== CADM3, Cell adhesion molecule 3 in Sus scrofa ==

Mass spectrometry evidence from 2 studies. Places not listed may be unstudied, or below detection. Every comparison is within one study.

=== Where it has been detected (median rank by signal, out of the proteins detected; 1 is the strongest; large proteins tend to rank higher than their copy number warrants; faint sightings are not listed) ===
caudate nucleus | #510 of 5100 (1 study)
cerebral cortex | #600 of 4600 (1 study)
cerebrospinal fluid | #310 of 740 (1 study)
pituitary gland | #3200 of 6400 (1 study)